Title: Subcellular localization map of proteins in human HCC827 lung adenocarcinoma cells treated with gefitinib [1-213 of 3201]

HCC827 lung adenocarcinoma cells, whose growth depends on EGF receptor signalling, were treated with gefitinib, a small-molecule inhibitor of the EGFR tyrosine kinase. The cells were then fractionated by stepwise differential centrifugation and the fractions quantified by mass spectrometry with isobaric tags. Each protein was assigned to a broad compartment by comparing its fractionation pattern with those of marker proteins.

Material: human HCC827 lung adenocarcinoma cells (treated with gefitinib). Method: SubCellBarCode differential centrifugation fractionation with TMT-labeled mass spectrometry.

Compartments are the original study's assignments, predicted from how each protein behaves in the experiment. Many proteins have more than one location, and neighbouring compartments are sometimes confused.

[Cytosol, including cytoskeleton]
gene name	description	note
AAR2	Protein AAR2 homolog	
ABCF1	ATP-binding cassette sub-family F member 1	
ABI1	Abl interactor 1	
ABI2	Abl interactor 2	
ABTB2	Ankyrin repeat and BTB/POZ domain-containing protein 2	
ACACA	Acetyl-CoA carboxylase 1	
ACLY	ATP-citrate synthase	
ACOT11	Acyl-coenzyme A thioesterase 11	
ACOT4	Peroxisomal succinyl-coenzyme A thioesterase	annotated in UniProt as peroxisome
ACTG1	Actin, cytoplasmic 2	
ACTN1	Alpha-actinin-1	
ACTR1B	Beta-centractin	
ACTR3B	Actin-related protein 3B	
ADAT1	tRNA-specific adenosine deaminase 1	
ADAT3	Probable inactive tRNA-specific adenosine deaminase-like protein 3	
ADD1	Alpha-adducin	
ADD3	Gamma-adducin	
ADRM1	Proteasomal ubiquitin receptor ADRM1	
AFTPH	Aftiphilin	
AIDA	Axin interactor, dorsalization-associated protein	
AIMP1	Aminoacyl tRNA synthase complex-interacting multifunctional protein 1	
AIMP2	Aminoacyl tRNA synthase complex-interacting multifunctional protein 2	
AKAP12	A-kinase anchor protein 12	
AKAP13	A-kinase anchor protein 13	
AKAP7	A-kinase anchor protein 7 isoform gamma	
AKIRIN2	Akirin-2	
AKT1	RAC-alpha serine/threonine-protein kinase	
AKT1S1	Proline-rich AKT1 substrate 1	
ALMS1	Centrosome-associated protein ALMS1	
ALS2	Alsin	
AMOTL2	Angiomotin-like protein 2	
ANAPC4	Anaphase-promoting complex subunit 4	annotated in UniProt as nucleus
ANAPC5	Anaphase-promoting complex subunit 5	
ANAPC7	Anaphase-promoting complex subunit 7	
ANKFY1	Rabankyrin-5	
ANKHD1	Ankyrin repeat and KH domain-containing protein 1	
ANKRD13C	Ankyrin repeat domain-containing protein 13C	annotated in UniProt as endoplasmic reticulum
ANKRD28	Serine/threonine-protein phosphatase 6 regulatory ankyrin repeat subunit A	
ANKRD44	Serine/threonine-protein phosphatase 6 regulatory ankyrin repeat subunit B	
ANKRD50	Ankyrin repeat domain-containing protein 50	annotated in UniProt as endosome
ANKRD54	Ankyrin repeat domain-containing protein 54	
ANKS1A	Ankyrin repeat and SAM domain-containing protein 1A	
ANKZF1	tRNA endonuclease ANKZF1	
ANXA11	Annexin A11	
ANXA2	Annexin A2	annotated in UniProt as secreted and extracellular space
AP1G2	AP-1 complex subunit gamma-like 2	
AP3B1	AP-3 complex subunit beta-1	
AP3M1	AP-3 complex subunit mu-1	
AP4B1	AP-4 complex subunit beta-1	annotated in UniProt as Golgi
AP4E1	AP-4 complex subunit epsilon-1	annotated in UniProt as Golgi
AP4S1	AP-4 complex subunit sigma-1	annotated in UniProt as Golgi
APBA3	Amyloid-beta A4 precursor protein-binding family A member 3	
APBB1	Amyloid beta precursor protein binding family B member 1	
APEH	Acylamino-acid-releasing enzyme	
APPBP2	Amyloid protein-binding protein 2	
APPL2	DCC-interacting protein 13-beta	
ARCN1	Coatomer subunit delta	
ARFGEF1	Brefeldin A-inhibited guanine nucleotide-exchange protein 1	
ARFGEF2	Brefeldin A-inhibited guanine nucleotide-exchange protein 2	
ARHGAP1	Rho GTPase-activating protein 1	
ARHGAP32	Rho GTPase-activating protein 32	
ARHGEF11	Rho guanine nucleotide exchange factor 11	
ARHGEF12	Rho guanine nucleotide exchange factor 12	
ARIH1	E3 ubiquitin-protein ligase ARIH1	
ARR3	Arrestin-C	annotated in UniProt as photoreceptor inner segment and cell projection
ARRB1	Beta-arrestin-1	
ASAP2	Arf-GAP with SH3 domain, ANK repeat and PH domain-containing protein 2	
ASAP3	Arf-GAP with SH3 domain, ANK repeat and PH domain-containing protein 3	
ASB1	Ankyrin repeat and SOCS box protein 1	
ASNSD1	Asparagine synthetase domain-containing protein 1	
ATE1	Arginyl-tRNA--protein transferase 1	
ATP6V1A	V-type proton ATPase catalytic subunit A	
ATP6V1B2	V-type proton ATPase subunit B, brain isoform	
ATP6V1D	V-type proton ATPase subunit D	
ATP6V1E1	V-type proton ATPase subunit E 1	
ATP6V1G1	V-type proton ATPase subunit G 1	annotated in UniProt as apical cell membrane
AURKA	Aurora kinase A	
AVEN	Cell death regulator Aven	annotated in UniProt as endomembrane system
AXIN1	Axin-1	
AZI2	5-azacytidine-induced protein 2	
BAG1	BAG family molecular chaperone regulator 1	
BAG3	BAG family molecular chaperone regulator 3	
BAG6	Large proline-rich protein BAG6	
BBS4	BBSome complex member BBS4	
BCCIP	BRCA2 and CDKN1A-interacting protein	
BCR	Breakpoint cluster region protein	annotated in UniProt as postsynaptic density and cell projection
BECN1	Beclin-1	
BICD1	Protein bicaudal D homolog 1	annotated in UniProt as Golgi
BICD2	Protein bicaudal D homolog 2	
BIN3	Bridging integrator 3	
BIRC6	Dual E2 ubiquitin-conjugating enzyme/E3 ubiquitin-protein ligase BIRC6	
BOD1	Biorientation of chromosomes in cell division protein 1	
BOLA1	BolA-like protein 1	annotated in UniProt as mitochondrion
BORA	Protein aurora borealis	
BPNT1	3'(2'),5'-bisphosphate nucleotidase 1	
BRCC3	Lys-63-specific deubiquitinase BRCC36	
BTF3L4	Transcription factor BTF3 homolog 4	
BZW1	eIF5-mimic protein 2	
C1orf198	Uncharacterized protein C1orf198	
C3orf38	Uncharacterized protein C3orf38	
C9orf72	Guanine nucleotide exchange factor C9orf72	
CAD	Multifunctional protein CAD	
CALD1	Caldesmon	
CAMSAP1	Calmodulin-regulated spectrin-associated protein 1	
CAMSAP3	Calmodulin-regulated spectrin-associated protein 3	
CAND2	Cullin-associated NEDD8-dissociated protein 2	annotated in UniProt as nucleus
CAPN15	Calpain-15	
CAPZA1	F-actin-capping protein subunit alpha-1	
CAPZA2	F-actin-capping protein subunit alpha-2	
CAPZB	F-actin-capping protein subunit beta	
CARM1	Histone-arginine methyltransferase CARM1	
CASKIN1	Caskin-1	
CASKIN2	Caskin-2	
CAST	Calpastatin	
CCDC102A	Coiled-coil domain-containing protein 102A	
CCDC6	Coiled-coil domain-containing protein 6	
CCDC85C	Coiled-coil domain-containing protein 85C	annotated in UniProt as cell junction and tight junction
CCDC88A	Girdin	
CCDC9	Coiled-coil domain-containing protein 9	
CCDC91	Coiled-coil domain-containing protein 91	annotated in UniProt as membrane and Golgi
CCDC93	Coiled-coil domain-containing protein 93	annotated in UniProt as early endosome
CCDC97	Coiled-coil domain-containing protein 97	annotated in UniProt as nucleus
CCM2	Cerebral cavernous malformations 2 protein	
CCNB1	G2/mitotic-specific cyclin-B1	
CCNB2	G2/mitotic-specific cyclin-B2	
CCND1	G1/S-specific cyclin-D1	
CCT2	T-complex protein 1 subunit beta	
CCT3	T-complex protein 1 subunit gamma	
CCT4	T-complex protein 1 subunit delta	
CCT5	T-complex protein 1 subunit epsilon	
CCT6A	T-complex protein 1 subunit zeta	
CCT7	T-complex protein 1 subunit eta	
CCT8	T-complex protein 1 subunit theta	
CD2AP	CD2-associated protein	
CDC20	Cell division cycle protein 20 homolog	
CDC23	Cell division cycle protein 23 homolog	
CDC34	Ubiquitin-conjugating enzyme E2 R1	
CDC37	Hsp90 co-chaperone Cdc37	
CDC42BPB	Serine/threonine-protein kinase MRCK beta	
CDR2L	Cerebellar degeneration-related protein 2-like	
CENPE	Centromere-associated protein E	
CEP170	Centrosomal protein of 170 kDa	
CEP170B	Centrosomal protein of 170 kDa protein B	
CEP192	Centrosomal protein of 192 kDa	
CEP250	Centrosome-associated protein CEP250	
CEP55	Centrosomal protein of 55 kDa	
CEP76	Centrosomal protein of 76 kDa	
CEP85	Centrosomal protein of 85 kDa	
CEP97	Centrosomal protein of 97 kDa	
CETN2	Centrin-2	
CETN3	Centrin-3	
CFDP1	Craniofacial development protein 1	annotated in UniProt as chromosome and centromere
CHD1L	Chromodomain-helicase-DNA-binding protein 1-like	annotated in UniProt as nucleus and chromosome
CHM	Rab proteins geranylgeranyltransferase component A 1	
CHML	Rab proteins geranylgeranyltransferase component A 2	
CHUK	Inhibitor of nuclear factor kappa-B kinase subunit alpha	
CINP	Cyclin-dependent kinase 2-interacting protein	annotated in UniProt as nucleus
CIT	Citron Rho-interacting kinase	
CLASP2	CLIP-associating protein 2	
CLIC6	Chloride intracellular channel protein 6	
CLIP1	CAP-Gly domain-containing linker protein 1	
CLIP2	CAP-Gly domain-containing linker protein 2	
CLNS1A	Methylosome subunit pICln	
CLTA	Clathrin light chain A	
CLUH	Clustered mitochondria protein homolog	
CNBP	CCHC-type zinc finger nucleic acid binding protein	
CNTRL	Centriolin	
COG4	Conserved oligomeric Golgi complex subunit 4	
COG6	Conserved oligomeric Golgi complex subunit 6	annotated in UniProt as Golgi
COG7	Conserved oligomeric Golgi complex subunit 7	annotated in UniProt as Golgi
COMMD6	COMM domain-containing protein 6	
COMT	Catechol O-methyltransferase	
COPA	Coatomer subunit alpha	
COPB2	Coatomer subunit beta'	
COPE	Coatomer subunit epsilon	
COPG1	Coatomer subunit gamma-1	
COPS2	COP9 signalosome complex subunit 2	
COPS3	COP9 signalosome complex subunit 3	
COPS4	COP9 signalosome complex subunit 4	
COPS6	COP9 signalosome complex subunit 6	
COPS7A	COP9 signalosome complex subunit 7a	
COPS8	COP9 signalosome complex subunit 8	
COPZ1	Coatomer subunit zeta-1	
CORO1A	Coronin-1A	
CORO1B	Coronin-1B	
CPNE8	Copine-8	
CRABP2	Cellular retinoic acid-binding protein 2	
CRIP2	Cysteine-rich protein 2	
CRY2	Cryptochrome-2	
CRYBG3	Very large A-kinase anchor protein	
CRYZL1	Quinone oxidoreductase-like protein 1	annotated in UniProt as early endosome
CSDE1	Cold shock domain-containing protein E1	
CSNK2A2	Casein kinase II subunit alpha'	
CSRP2	Cysteine and glycine-rich protein 2	annotated in UniProt as nucleus
CUEDC1	CUE domain-containing protein 1	
CUL3	Cullin-3	
CUL4B	Cullin-4B	
CUL5	Cullin-5	annotated in UniProt as nucleus
CUL7	Cullin-7	
CUL9	Cullin-9	
CUTC	Copper homeostasis protein cutC homolog	
CYFIP1	Cytoplasmic FMR1-interacting protein 1	
CYLD	Ubiquitin carboxyl-terminal hydrolase CYLD	
CYTH1	Cytohesin-1	
DAP	Death-associated protein 1	
DCAF11	DDB1- and CUL4-associated factor 11	
DCAF7	DDB1- and CUL4-associated factor 7	
DCP1B	mRNA-decapping enzyme 1B	
DCPS	m7GpppX diphosphatase	
DCTN3	Dynactin subunit 3	
DCTN5	Dynactin subunit 5	
DCUN1D5	DCN1-like protein 5	
DDI2	Protein DDI1 homolog 2	

EGFR itself falls in the endoplasmic reticulum/peroxisome class under this treatment rather than at the plasma membrane, which may reflect receptor internalization or redistribution upon inhibition. Adhesion proteins such as E-cadherin, desmoglein-2 and plakoglobin are assigned to the plasma membrane, and mitochondrial chaperone HSPD1 and translation factor GFM1 to the matrix, as expected.